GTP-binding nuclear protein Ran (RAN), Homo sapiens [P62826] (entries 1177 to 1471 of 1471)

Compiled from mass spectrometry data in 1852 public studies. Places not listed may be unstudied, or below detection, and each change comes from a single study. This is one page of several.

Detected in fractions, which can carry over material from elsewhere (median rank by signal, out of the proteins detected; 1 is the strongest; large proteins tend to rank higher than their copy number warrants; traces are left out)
H522 cells, culture medium — #200 of 1300 (1 study)
Jurkat cells, extracellular vesicles — #310 of 3100 (2 studies, 210 to 420)
SHEP21N cells, membranes — #320 of 3200 (1 study)
substantia nigra, neuromelanin granules — #240 of 1800 (1 study)
MT-2 cells, culture medium (Homo sapiens with human T-lymphotropic virus 1) — #160 of 830 (1 study)
KBM-7 cells, chromatin — #330 of 3200 (1 study)
Man-13 embryonic stem cells, culture medium — #280 of 2300 (1 study)
natural killer cells, extracellular vesicles — #150 of 700 (1 study)
cerebellum, extracellular matrix — #120 of 390 (1 study)
RPE-1 cells, cell-derived extracellular matrix — #200 of 1200 (1 study)
K562 cells, SMA-resistant membranes — #160 of 710 (1 study)
T-47D cells, extracellular vesicles — #150 of 690 (1 study)
iPSC-derived cardiomyocytes, culture medium — #230 of 1500 (1 study)
N/TERT keratinocytes, cell surface — #310 of 2800 (1 study)
liver, RIPA-insoluble fraction — #230 of 1600 (1 study)
A549 cells, late endosomes (Homo sapiens with Influenza A virus) — #510 of 7200 (1 study)
fibroblasts, virions (human cytomegalovirus with Homo sapiens) — #120 of 400 (1 study)
A549 cells, nucleus — #230 of 1500 (1 study)
ASC52telo cells, extracellular vesicles — #370 of 3700 (1 study)
H1299 cells, extracellular vesicles — #150 of 640 (1 study)
MCF10A cells, extracellular vesicles — #240 of 1500 (2 studies, 220 to 270)
HEK293 cells, mitochondria — #350 of 3100 (6 studies, 160 to 700)
pancreatic stellate cells, culture medium — #280 of 2100 (1 study)
fetal cortex cerebroids, insoluble extracellular matrix fraction — #310 of 2500 (1 study)
Huh7 cells, polysomes — #200 of 990 (1 study)
T98G cells, culture medium — #130 of 450 (1 study)
Huh7 cells, polysomes (Homo sapiens with Poliovirus) — #200 of 990 (1 study)
HAP1 cells, mitochondria — #330 of 2700 (1 study)
HEK293T cells, mitochondria — #340 of 2800 (2 studies, 320 to 360)
endothelial cells, extracellular vesicles — #210 of 1100 (1 study)
saliva, extracellular vesicles — #220 of 1100 (1 study)
A549 cells, early endosomes (Homo sapiens with Influenza A virus) — #560 of 7400 (1 study)
3D bone model, culture medium — #310 of 2300 (1 study)
wound fluid, peptide fraction (<30 kDa filtrate) — #190 of 840 (1 study)
spinal microtissues, culture medium — #190 of 830 (1 study)
MDA-MB-231 cells, culture medium — #340 of 2700 (3 studies, 110 to 400)
dermal fibroblasts, extracellular matrix — #250 of 1400 (1 study)
pancreatic cancer cell lines, culture medium — #360 of 2900 (2 studies, 210 to 510)
LN-18 cells, culture medium — #150 of 510 (1 study)
amniotic epithelial cells, culture medium — #210 of 890 (1 study)
HS-5 cells, culture medium — #300 of 1900 (1 study)
bronchial epithelial cells, mucus — #440 of 4000 (1 study)
MDA-MB-468 cells, culture medium — #340 of 2400 (1 study)
MIA PaCa-2 cells, membranes — #340 of 2300 (1 study)
MDS-L cells, nucleus — #350 of 2400 (1 study)
prefrontal cortex, large extracellular vesicles — #180 of 620 (1 study)
red blood cells, membranes — #240 of 1100 (1 study)
BxPC-3 cells, culture medium — #360 of 2600 (1 study)
HaCaT cells, culture medium — #250 of 1200 (2 studies, 210 to 300)
HEK293 cells, polysome fractions 11-20 — #340 of 2300 (1 study)
spinal cord, insoluble fraction — #190 of 690 (1 study)
nasal epithelial cells, mucus — #460 of 4000 (1 study)
SW1573 cells, culture medium — #230 of 970 (1 study)
glioma cells, extracellular vesicles — #230 of 980 (1 study)
cingulate gyrus, sarkosyl-insoluble fraction — #240 of 1100 (1 study)
HUVEC, extracellular vesicles (Homo sapiens with Zika virus) — #190 of 660 (1 study)
breast fibroblasts, extracellular vesicles — #250 of 1100 (1 study)
dental pulp stem cells, culture medium — #360 of 2300 (1 study)
primary NK cells, extracellular vesicles — #320 of 1700 (1 study)
H1975 cells, culture medium — #260 of 1200 (1 study)
metastatic melanoma tissue, extracellular vesicles — #600 of 6000 (1 study)
lung fibroblasts, extracellular matrix — #220 of 850 (1 study)
HEK293T cells, gel filtration complex fractions — #300 of 1500 (1 study)
N/TERT keratinocytes, culture medium — #210 of 740 (1 study)
U2OS cells, microtubule-enriched residue — #410 of 2800 (1 study)
OMM2.5 cells, extracellular vesicles — #310 of 1600 (1 study)
SK-N-AS cells, plasma membrane — #520 of 4400 (1 study)
PNT2 cells, membranes — #440 of 3000 (1 study)
Huh7 cells, cytoplasm — #600 of 5700 (1 study)
placenta, extracellular matrix — #260 of 1100 (1 study)
trophectoderm stem cells, extracellular vesicles — #380 of 2300 (1 study)
frontal cortex, aggregate-depleted supernatant — #310 of 1500 (1 study)
myotubes, culture medium — #400 of 2500 (1 study)
ascites, extracellular vesicles — #390 of 2400 (2 studies, 300 to 480)
aorta, anion exchange late peak — #330 of 1700 (1 study)
platelets, secretome — #350 of 1900 (1 study)
hippocampus, lysis buffer extract — #530 of 4300 (1 study)
KM12L4a cells, culture medium — #440 of 2700 (1 study)
white matter, extracellular vesicles — #500 of 3500 (1 study)
skin, cellular extract — #320 of 1500 (1 study)
blood plasma, depleted of abundant proteins — #460 of 3000 (3 studies, 310 to 760)
fibroblasts, culture medium — #310 of 1300 (1 study)
liver, RIPA-soluble fraction — #410 of 2200 (1 study)
HEK293T cells, lysosomes — #450 of 2700 (1 study)
amniotic mesenchymal stem cells, culture medium — #270 of 970 (1 study)
H1703 cells, culture medium — #290 of 1100 (1 study)
HCC4011 cells, culture medium — #250 of 850 (1 study)
adipocytes, mitochondria — #400 of 2000 (1 study)
monocyte-derived macrophages, culture medium — #270 of 930 (1 study)
MCF7 cells, membrane and organelle fraction — #380 of 1800 (1 study)
IMR-90 cells, insoluble fraction — #770 of 7300 (1 study)
circulating angiogenic cells, culture medium — #300 of 1100 (1 study)
rhabdomyosarcoma cells, membranes — #620 of 4500 (1 study)
keratinocytes, culture medium — #380 of 1600 (1 study)
fibroblasts, mitochondria — #460 of 2300 (1 study)
Huh7 cells, nucleus — #620 of 4200 (1 study)
aorta, whole extract — #420 of 2000 (1 study)
hemodialysis filter membrane eluate, eluate — #310 of 1000 (1 study)
appendix, lysosome-enriched fraction — #450 of 2100 (1 study)
lung cancer cell lines, culture medium — #620 of 4100 (1 study)
retina, RIPA buffer extract — #650 of 4600 (1 study)
AsPC-1 cells, culture medium — #360 of 1300 (1 study)
seminal plasma, extracellular vesicles — #470 of 2200 (1 study)
DiFi cells, extracellular nanoparticles — #370 of 1300 (1 study)
K562 cells, mitochondria soluble fraction — #480 of 2200 (1 study)
blood plasma, extracellular vesicles — #390 of 1500 (3 studies, 170 to 470)
SK-BR-3 cells, membranes — #520 of 2500 (1 study)
HCC4018 cells, culture medium — #400 of 1500 (1 study)
Ewing sarcoma xenograft tumors, plasma membrane (Homo sapiens with Mus musculus) — #460 of 1800 (1 study)
trophectoderm stem cells, nanovesicles — #490 of 2100 (1 study)
Caco-2 cells, membranes — #560 of 2600 (1 study)
iPSC-derived motor neurons, synaptosomes — #650 of 3300 (1 study)
ARPE-19 cells, early endosomes — #580 of 2600 (1 study)
stem cells from human exfoliated deciduous teeth, culture medium — #530 of 2100 (1 study)
myoblasts, membranes — #630 of 3000 (1 study)
aorta, heparin cation exchange peak — #520 of 1900 (1 study)
liver, low-speed pellet — #770 of 3600 (1 study)
HBEC34-KT cells, culture medium — #970 of 5000 (1 study)
colorectal cancer cell lines, culture medium — #900 of 4100 (1 study)
cerebral cortex, synaptoneurosomes — #1000 of 5400 (1 study)
cerebral cortex, microvessels — #1100 of 6100 (1 study)
PC-3 cells, membranes — #1100 of 4600 (1 study)
fibroblasts, nucleus — #1300 of 6600 (1 study)
cancer-associated fibroblasts, culture medium — #1000 of 4100 (1 study)
fibroblasts, nucleus (Homo sapiens with Murine respirovirus) — #1300 of 6600 (1 study)
hippocampus, RIPA buffer extract — #1200 of 4200 (1 study)

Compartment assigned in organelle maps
cytosol — U2OS cells, HFFF2 cells, HEK293 cells, SGBS preadipocytes, THP-1 cells, CFBE41o- cells, A549 cells
cytoplasm — MRC-5 cells, fibroblasts

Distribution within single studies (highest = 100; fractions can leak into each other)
liver sinusoidal endothelial cells 100, Kupffer cells 59, hepatic stellate cells 46, hepatocytes 34
stratum corneum 100, epidermis 41, subcutis 33, dermis 26
SK-MEL-1 cells 100, A375 cells 27, SH-4 cells 26, G-361 cells 25, down to RPMI-7951 cells 19
lateral ganglionic eminence 100, medial ganglionic eminence 93, dorsal subventricular zone 82, cerebral cortex 71, down to spinal cord 47
HFE cells 100, MKN cells 72, NUGC cells 49
fractions of trophectoderm stem cells: whole 100, extracellular vesicles 43, nanovesicles 25
stromal vascular fraction 100, white adipose tissue 79, adipocytes 28
HuH-1 cells 100, HLF cells 82, PLC/PRF/5 cells 70, SNU-182 cells 67, down to Huh7 cells 40
K562 cells 100, Jurkat cells 72, BLM cells 66, A431 cells 61, down to NCI-H2030 cells 46
pancreatic cancer cell lines culture medium 100, lung cancer cell lines culture medium 78, colorectal cancer cell lines culture medium 58, cancer-associated fibroblasts culture medium 47
SW1990 cells 100, Panc 10.05 cells 80, AsPC-1 cells 28, MIA PaCa-2 cells 27, down to HPAC cells 18
GIN28 cells 100, GIN8 cells 58, astrocytes 45, GIN31 cells 38
red blood cells 100, reticulocytes 55, bone marrow reticulocytes 38
gastric tumor tissue immune cells 100, gastric tumor stroma 54, gastric tumor tissue 49
fractions of HEK293T cells: whole 100, microsomes 80, REEP5-positive ER membrane vesicles 39
fractions of HEK293T cells: SEC61b-positive ER membrane vesicles 100, whole 45, microsomes 35
fractions of MDA-MB-231 cells: small extracellular vesicles 100, large extracellular vesicles 25, blebbisomes 23, motile vesicles 22

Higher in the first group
human 22Rv1 prostate cancer cells | PeS-9 (4 µM, 48 h) vs DMSO vehicle | 1.9x (n=3)
human A375 melanoma cells | gemcitabine (20 nM, 24 h) vs untreated | 1.5x (n=3)
primary B cells isolated from human peripheral blood and cultured | EBV infection (2 days) vs uninfected | 1.3x (n=3)
primary B cells isolated from human peripheral blood and cultured | EBV infection (7 days) vs uninfected | 1.3x (n=3)
large extracellular vesicles isolated from blood plasma of healthy adults | 7 days storage vs immediate processing, citrate tube | 9.2x (n=3)
surgically resected breast tissue from patients with triple-negative breast cancer | triple-negative breast tumor vs matched adjacent non-tumor tissue | 2x (n=9)
human Calu-3 cells | SARS-CoV-2 infection (24 h) vs mock | 1.7x (n=3)
cerebrospinal fluid from human donors | 0.1% blood spike-in vs no blood | 4.9x (n=4)
cerebrospinal fluid from human donors | 1% blood spike-in vs no blood | 24x (n=4)
extracellular vesicles isolated from the interstitium of human colon tissue | colon tumour vs non-tumour mucosa | 2.9x (n=10)
culture medium of human HaCaT keratinocytes | V8 protease (24 h) vs vehicle control | 1.7x (n=5)
human HCT116 colorectal cancer cells | CSC-enriched spheroids in serum-free 3D culture vs adherent parental cells in serum-containing medium | 1.5x (n=3)
human HEK293T cells | MG132 vs DMSO in cysteine-free medium | 2.1x (n=4)
hepatic progenitor cells (day 9 of differentiation) derived from human embryonic stem cells | HNF4A DNA-binding domain deletion vs wild type, at day 9 | 1.7x (n=4)
immature hepatocytes (day 16 of differentiation) derived from human embryonic stem cells | HNF4A DNA-binding domain deletion vs wild type, at day 16 | 2x (n=4)
secretome (conditioned medium) of human Huh-7 cells | 5 uM alpha-amanitin (24 h) vs DMSO control | 1.4x (n=2)
human induced pluripotent stem cells 201B7 vs human dermal fibroblasts HDF1388 in culture | iPSC 201B7 vs parental dermal fibroblasts | 1.8x (n=3)
small extracellular vesicles from the supernatant of human iPSC-derived astrocytes | JC polyomavirus infection (day 28) vs mock infection | 1.9x (n=4)
RIPA-insoluble protein fraction of human liver tissue | severe alcohol-related hepatitis vs healthy liver | 1.7x (n=11)
extracellular vesicles secreted by human MOLM-14 acute myeloid leukemia cells | 100 nM crenolanib vs DMSO control | 1.5x (n=3)
extracellular vesicles secreted by human MOLM-14 acute myeloid leukemia cells | 10 nM crenolanib plus 50 nM HPI-1 vs DMSO control | 1.3x (n=3)
formalin-fixed paraffin-embedded pancreas tissue from people | acinar cell carcinoma vs normal | 2.2x (n=9)
formalin-fixed paraffin-embedded pancreas tissue from people | pancreatoblastoma vs normal | 3x (n=9)
single human PC3 prostate cancer cells | cisplatin-induced drug-resistant cells vs parental | 2.2x (n=72)
laser-microdissected cells from formalin-fixed prostate tissue of a patient with signet ring cell carcinoma | signet ring carcinoma cells vs non-cancerous epithelial cells | 1.6x (n=3)
human erythrocytes isolated from peripheral blood vs human circulating reticulocytes isolated from peripheral blood | erythrocytes vs circulating reticulocytes | 1.9x (n=4)
proteinase K-resistant amyloid-enriched pellet from human RT4 bladder cancer cells | formic acid vs water resuspension of the pellet | 3.4x (n=3)
full-thickness skin biopsies from leg wounds of healthy older adults | 7 days after wounding vs 1 day after wounding | 1.4x (n=14)
postoperative abdominal drain fluid from patients after pancreatic surgery | postoperative leakage vs no leakage, day 1 after surgery | 1.9x (n=14)
laser-microdissected grey matter of temporal cortex from human post-mortem brain | semantic dementia vs non-demented controls | 1.8x (n=22)
post-mortem middle temporal lobe grey matter from human donors | early-onset Alzheimer's disease vs age-matched cognitively unimpaired younger controls | 1.5x (n=11)

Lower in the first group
human 1BR3-hTERT immortalized fibroblasts | 6 Gy irradiation (48 h) vs untreated, in PBRM1 knockout cells | 1.3x (n=2)
albumin-depleted amniotic fluid from pregnant women | about 31-33 weeks vs about 26 weeks of gestation | 1.4x (n=7)
human ASC/TERT1 adipose-derived mesenchymal stem cells carrying an empty vector | osteogenic induction for 14 days vs growth medium (day 0), mock control cells | 1.9x (n=3)
human ASC/TERT1 adipose-derived mesenchymal stem cells carrying a control shRNA vector | osteogenic induction for 14 days vs growth medium (day 0), control shRNA cells | 1.5x (n=3)
10-week cortical organoids differentiated from human induced pluripotent stem cells vs human induced pluripotent stem cells (UCLiOO017-A-1 line) | cortical organoids (BrainPhys medium) vs undifferentiated iPSCs | 2.5x (n=3)
human neocortex-derived neuroepithelial stem cell cultures | 90 days of differentiation vs undifferentiated stem cells | 1.7x (n=3)
human induced pluripotent stem cells undergoing hepatogenic differentiation | day 12 of hepatogenic differentiation vs day 0 undifferentiated | 1.9x (n=4)
human induced pluripotent stem cells undergoing hepatogenic differentiation | day 12 of HC3X differentiation vs day 0 undifferentiated | 2x (n=4)
human induced pluripotent stem cells undergoing hepatogenic differentiation | day 20 of HC3X differentiation vs day 0 undifferentiated | 1.9x (n=4)
human HFFF-TERT fibroblasts | MG132 (from 2 h after infection) vs no MG132, in vaccinia virus infection at 12 h | 1.4x (n=3)
human HT-29 colorectal adenocarcinoma cells | 50 µM mitragynine (24 h) vs DMSO vehicle | 1.9x (n=5)
human hTERT RPE-1 retinal pigment epithelial cells | ionizing radiation-induced senescence vs proliferating cells | 1.6x (n=4)
induced hepatocytes differentiated from human iPSCs in culture vs human induced pluripotent stem cells | induced hepatocytes vs iPSCs, both control | 2.5x (n=5)
H9 human embryonic stem cells differentiating into induced neurons by NGN2 induction | day 1 vs day 0 of neuronal differentiation | 1.4x (n=2)
H9 human embryonic stem cells differentiating into induced neurons by NGN2 induction | day 2 vs day 0 of neuronal differentiation | 1.5x (n=2)
H9 human embryonic stem cells differentiating into induced neurons by NGN2 induction | day 4 vs day 0 of neuronal differentiation | 1.6x (n=2)
H9 human embryonic stem cells differentiating into induced neurons by NGN2 induction | day 6 vs day 0 of neuronal differentiation | 1.9x (n=2); this study has 3 more such comparisons
human iPSC-derived NGN2-induced glial-free excitatory neurons (igNeurons) differentiated from iPSCs | 9 days of differentiation vs undifferentiated iPSCs | 2.1x (n=3)
human iPSC-derived NGN2-induced glial-free excitatory neurons (igNeurons) differentiated from iPSCs | day 40 neurons vs undifferentiated iPSCs | 3.7x (n=3)
human iPSC-derived cells carrying doxycycline-inducible NGN2, cultured feeder-free | day 14 of neuronal induction vs undifferentiated iPSCs | 1.8x (n=3)
human iPSC-derived cardiomyocytes | day 60 vs day 5 of maturation, cTnC D65A mutant | 3.4x (n=3)
human iPSC-derived endothelial cells vs human induced pluripotent stem cells | iPSC-derived endothelial cells (day 21) vs undifferentiated iPSCs | 1.8x (n=3)
human KOLF2.1J iPSCs differentiated into neurons in culture | day 28 of neuronal differentiation vs undifferentiated iPSCs | 1.7x (n=5)
human NGN3-inducible iPSC-derived neurons (NGN3m line) differentiated in culture | day 5 vs day 3 of doxycycline-induced NGN3 differentiation | 1.8x (n=3)
human Ff-I01 iPSCs differentiated into hepatocyte-like cells in 2D culture | day 4 of differentiation vs day 0 iPSCs | 1.4x (n=2)
human Ff-I01 iPSCs differentiated into hepatocyte-like cells in 2D culture | day 7 of differentiation vs day 0 iPSCs | 2x (n=3)
human Ff-I01 iPSCs differentiated into hepatocyte-like cells in 2D culture | day 9 of differentiation vs day 0 iPSCs | 2.3x (n=3)
human Ff-I01 iPSCs differentiated into hepatocyte-like cells in 2D culture | day 11 of differentiation vs day 0 iPSCs | 3.3x (n=3); this study has 3 more such comparisons
immortalized human KM155C25 skeletal muscle satellite cells | differentiation day 3 (72 h) vs proliferating myoblasts (day -1) | 1.4x (n=3)
immortalized human KM155C25 skeletal muscle satellite cells | differentiation day 4 (96 h) vs proliferating myoblasts (day -1) | 1.4x (n=3)
human LUHMES cells differentiated towards neurons in culture | day 15 of differentiation vs day 0, wild type | 1.6x (n=3)
human MDA-MB-231 breast cancer cells | palbociclib (7 days) vs DMSO, in serum-containing medium | 1.4x (n=2)
conditioned medium of human pancreatic stellate cells | crenolanib vs PDGFB | 1.5x (n=3)
prefrontal cortex grey matter (Brodmann area 9) of adult men | aged vs young, no neurological disease | 8x (n=12)
human SH-SY5Y neuroblastoma cells | differentiated vs undifferentiated, wild type | 1.8x (n=3)
human SH-SY5Y neuroblastoma cells | retinoic acid in 10% FBS for 6 days vs undifferentiated | 1.6x (n=3)
skin tape strips from adults with moderate-to-severe atopic dermatitis, abrocitinib arm | abrocitinib 4 weeks vs before treatment, lesional skin | 2.1x (n=11)
patient-derived SU-DIPGXIII diffuse midline glioma cells | FB23-2 (8 µM, 24 h) vs DMSO | 1.9x (n=3)
formalin-fixed paraffin-embedded testis biopsies from men with azoospermia | hypospermatogenesis vs obstructive azoospermia with normal spermatogenesis | 1.5x (n=9)
formalin-fixed paraffin-embedded testis biopsies from men with azoospermia | Sertoli cell only syndrome vs obstructive azoospermia with normal spermatogenesis | 2.2x (n=9)
serum-free conditioned medium from PMA-differentiated human THP-1 macrophages | M1 polarisation (IFN-γ and LPS) vs unpolarised M0 | 1.7x (n=3)

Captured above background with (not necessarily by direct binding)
TRIM25 co-immunoprecipitations from TRIM25-knockout human 293T cells with doxycycline-inducible TRIM25 | TRIM25-R54P vs no TRIM25 (knockout), 32 h after Sindbis virus infection | 2.4x (n=3)
anti-His pull-downs from human A549 lung carcinoma cells transfected with GFP-His-tagged constructs | NCAP-GFP-His pull-down vs GFP-His alone, both untreated | 3x (n=3)
RNA pull-downs from human A549 lung cancer cell lysates | LncPTEN1 RNA pull-down vs control pull-down | 2.3x (n=3)
PhastID proximity-labeling streptavidin pull-downs from human A549 cells | KRAS G12D PhastID pull-down vs no-bait control | 3.6x (n=3)
anti-FLAG pull-downs from human AC16 cardiomyocytes | FLAG-PLIN5 pull-down vs FLAG-β-Gal pull-down | 3.2x (n=3)
anti-FLAG pull-downs from human AC16 cardiomyocytes | FLAG-PLIN5(Δ461-463) pull-down vs FLAG-β-Gal pull-down | 2.3x (n=3)
extracellular vesicles from primary human adipose-derived stem/stromal cells cultured in serum-free medium vs conditioned medium of primary human adipose-derived stem/stromal cells cultured in serum-free medium | extracellular vesicles vs conditioned medium | quantified only in ASC vesicles (n=3)
GFP pull-downs from human cells | full-length MKLP2-GFP pull-down vs GFP alone | quantified only in MKLP2 full-length (n=3)
EdU-labelled chromatin pull-downs from human cultured cells | 1 µM EdU vs no EdU | 2.7x (n=3)
streptavidin pull-downs of biotinylated proteins from cultured human epithelial cells expressing BioID2 constructs | BioID2-CRBN pull-down vs control | 3.2x (n=5)
streptavidin pull-downs of mitochondrial fractions from human cultured cells expressing TurboID (BF) fusions | NDUFA9 pull-down vs mitochondrial-targeted control, empty vector, DMSO | 2.2x (n=3)
BioID proximity-labeling pull-downs from human Flp-In T-REx 293 cells | BirA-ADAR1 p110 vs BirA-GFP, untreated | 2.2x (n=3)
BioID proximity-labeling pull-downs from human Flp-In T-REx 293 cells | BirA-ADAR1 p110 vs BirA-GFP, both interferon alpha 2a treated | 2.2x (n=3)
BioID proximity-labeling pull-downs from human Flp-In T-REx 293 cells | BirA-ADAR1 p110 EAA mutant vs BirA-GFP, untreated | 2.2x (n=3)
nascent DNA iPOND pull-downs from human HCT116 cells | EdU-biotin nascent DNA pull-down vs no biotin-azide control | 4.7x (n=3)
Sec61b pull-downs from human HEK293 cells | wild-type Sec61b pull-down vs control pull-down | 4.4x (n=2)
Sec61b pull-downs from human HEK293 cells | wild-type Sec61b pull-down with ER stress-inducing drug vs control pull-down | 5.8x (n=2)
immunoprecipitates from RIPK2-knockout human HEK293T cells transfected with RIPK2 constructs | anti-FLAG pull-down of 3xFLAG-RIPK2 vs IgG control pull-down | 2.4x (n=4)
immunoprecipitates from RIPK2-knockout human HEK293T cells transfected with RIPK2 constructs | anti-FLAG pull-down of cytoplasmic (NES) 3xFLAG-RIPK2 vs IgG control pull-down | 2.8x (n=4)
anti-FLAG pull-downs from human HEK293T cells | FLAG-Nup50 (aa 1-120) pull-down vs empty vector | 37x (n=3)
streptavidin pull-downs of biotinylated proteins from human HEK-293T cells expressing BioID2 | BioID2-MAP4K4 (N-terminal fusion) pull-down vs BioID2 alone | 3.9x (n=3)
streptavidin-bead pull-downs from human HEK293T cell lysate | nucleosome pull-down vs empty beads | 22x (n=3)
streptavidin-bead pull-downs from human HEK293T cell lysate | chromatosome (unmodified H1.2) pull-down vs empty beads | 19x (n=3)
anti-HA pull-downs from human HEK293T AIFM1 knockout cells | AIFM1-HA pull-down vs mock | 2.2x (n=4)
streptavidin pull-downs of biotinylated proteins from live human HEK293T cells expressing APEX2 constructs | APEX2-lamin A fusion vs free APEX2 | 2.3x (n=4)
WEL028 probe streptavidin pull-downs from human HL-60 cells differentiated towards macrophages with PMA (16 nM, 48 h) | WEL028 (1 µM, 48 h) probe pull-down vs DMSO vehicle, FES S700C knock-in | 2.2x (n=3)
StcE E447D mucin pull-downs from human K562 leukemia cell lysate vs human K562 leukemia cell lysate | StcE E447D pull-down vs unenriched lysate | 9.3x (n=3)
anti-Flag BAR pull-downs from human MCF7-Tet-Off cells with inducible ERα-Flag | ERα-Flag BAR without doxycycline vs with doxycycline (ERα-Flag silenced) | 3.1x (n=3)
BAR pull-downs from human MCF7 cells | ERα BAR vs no-primary-antibody control | 4.8x (n=3)
streptavidin pull-downs of biotinylated proteins from human MRC-5/hTERT lung fibroblasts expressing TurboID fusions | STAT1-TurboID vs TurboID-GFP, no IFN-α2 | 2.8x (n=3)
streptavidin pull-downs of biotinylated proteins from human MRC-5/hTERT lung fibroblasts expressing TurboID fusions | STAT1-TurboID vs TurboID-GFP, both with IFN-α2 for 20 min | 2.2x (n=3)
streptavidin pull-downs of biotinylated proteins from human MRC-5/hTERT lung fibroblasts expressing TurboID fusions | STAT1-TurboID vs TurboID-GFP, both with IFN-α2 for 120 min | 2.6x (n=3)
streptavidin pull-downs of biotinylated proteins from human MRC-5/hTERT lung fibroblasts expressing TurboID fusions | STAT2-TurboID vs TurboID-GFP, both with IFN-α2 for 20 min | 2.2x (n=3)
StcE E447D mucin pull-downs from human OVCAR-3 ovarian cancer cell lysate vs human OVCAR-3 ovarian cancer cell lysate | StcE E447D pull-down vs unenriched lysate | 21x (n=3)
probe-labelled, click-enriched proteins from human PANC-1 cells overexpressing ZDHHC20 | ZDHHC20(Y181G) vs wild-type ZDHHC20, both labelled with 18-Bz probe | 2x (n=4)
anti-Strep pull-downs from KSHV-infected human TREx-BCBL1-RTA cells expressing strep-tagged proteins | vIRF1 AAA mutant pull-down vs GFP pull-down | quantified only in vIRF1 AAA (n=2)
EdU-labelled nascent chromatin captured by iPOC from human U2OS cells | EdU-labelled nascent chromatin capture vs no-EdU control | 2.9x (n=6)
streptavidin pull-downs from human U2OS cells expressing myc-BirA* constructs | myc-BirA*-TLE3 proximity labelling vs myc-BirA* alone | 2.1x (n=2)
anti-telomere-factor ChIP pull-downs of crosslinked chromatin from human U2OS cells | ZBTB48 ChIP vs IgG ChIP | 2.8x (n=4)

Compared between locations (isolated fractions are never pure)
Homo sapiens | embryonal carcinoma cells vs foreskin fibroblasts | 1.8x higher (n=3)
Homo sapiens | primary adipocytes vs stromal vascular fraction | 3.6x lower (n=7)
Homo sapiens CD4+ T cells | nucleus vs cytosol, resting cells | 2.4x lower (n=3)
Homo sapiens CD4+ T cells | membrane/organelle fraction vs cytosol, resting cells | 3x lower (n=3)
cortical brain tissue of healthy adult humans | isolated cerebral vessels vs bulk cortical tissue | 5.1x lower (n=4)
Homo sapiens | dermal interstitial fluid vs blood plasma | 6x higher (n=5)
conditioned medium of human DiFi colorectal cancer cells | supermeres vs extracellular vesicle pellet, 2D culture | 2.1x lower (n=3)
conditioned medium of human DiFi colorectal cancer cells | supermeres vs extracellular vesicle pellet, 3D culture | 3.7x lower (n=3)
Homo sapiens | fibroblasts vs embryonic stem cells | 3.5x lower (n=3)
laser-capture microdissected formalin-fixed lung tissue from humans | fibroblastic foci vs IPF alveoli | 1.5x higher (n=12)
Homo sapiens | fibroblasts vs iPSCs | 1.5x lower (n=3)
Homo sapiens | foreskin fibroblasts vs H9 embryonic stem cells | 1.6x lower (n=3)
Homo sapiens HEK293F cells | nuclear fraction vs cytoplasmic fraction | 1.8x lower (n=4)
human HEK293T cells expressing cleavable epitope-tagged REEP5 | microsomes vs cell lysate | 1.3x lower (n=3)
Homo sapiens | Huh-7 Lunet hepatoma cells vs HEK293 cells | 2.1x lower (n=4)
Homo sapiens | HUVECs vs iPSCs | 1.5x lower (n=3)
Homo sapiens | KURAMOCHI vs CAOV3 cells | 1.5x lower (n=6)
Homo sapiens | liver sinusoidal endothelial cells vs hepatocytes | 3x higher (n=3)
Homo sapiens | low-density vs normal-density neutrophils, both from G-CSF-treated donors | 1.5x higher (n=6)
extracellular vesicles from human MDA-MB-231 breast cancer cells | MoVes vs small EVs | 4.5x lower (n=3)
Homo sapiens | PC3 vs 22RV1 cells, both vehicle controls in full medium | 2.4x higher (n=2)
Homo sapiens | red blood cells vs dermal interstitial fluid | 4.6x higher (n=5)
human SW480 colorectal cancer cells | small extracellular vesicles vs cell lysate | 2.4x lower (n=3)
human SW480 colorectal cancer cells | large extracellular vesicles vs cell lysate | 2.5x lower (n=3)
human SW620 colorectal cancer cells | small extracellular vesicles vs cell lysate | 3.7x lower (n=3)
human SW620 colorectal cancer cells | large extracellular vesicles vs cell lysate | 3.1x lower (n=3)
human SW620 colorectal cancer cells | small membrane-bound remnants vs cell lysate | 1.8x lower (n=3)
Homo sapiens trophectoderm stem cells | extruded nanovesicles vs whole cell lysate | 4.8x lower (n=5)
Homo sapiens trophectoderm stem cells | extracellular vesicles vs whole cell lysate | 2x lower (n=6)
Homo sapiens white matter | purified myelin vs white matter homogenate | 3.2x lower (n=2)

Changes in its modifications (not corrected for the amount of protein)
K71 acetylation (P62826): human HAP1 cells | HDAC3 knockout with catalytically inactive HDAC3 vs wild type | 1.4x lower (n=3)
S135 phosphorylation (P62826): human BL-2 Burkitt lymphoma cells | 30 min anti-IgM stimulation vs unstimulated, both with DMSO solvent | 4.6x higher (n=2)
S135 phosphorylation (P62826): human HCT116 cells | Salmonella infection (30 min) vs uninfected | 2x higher (n=3)
S135 phosphorylation (P62826): human RPE1 epithelial cells | DYRK1B-SFB overexpression (doxycycline, 36 h) vs DYRK1B control line | 1.5x lower (n=2)
Y39 phosphotyrosine (P62826): washed blood platelets from healthy adult volunteers | CRP-XL (10 µg/ml, 5 min) vs resting | 2.8x lower (n=5)
Y39 phosphotyrosine (P62826): human TMD8 lymphoma cells expressing BTK | BTK L528W vs wild-type BTK, both DMSO-treated | 1.6x lower (n=2)
Y39 phosphotyrosine (P62826): human TMD8 lymphoma cells expressing BTK | pirtobrutinib vs DMSO in wild-type BTK cells | 1.8x lower (n=2)
Y39 phosphotyrosine (P62826): human TMD8 lymphoma cells expressing BTK | pirtobrutinib vs DMSO in BTK L528W cells | 3.8x lower (n=3)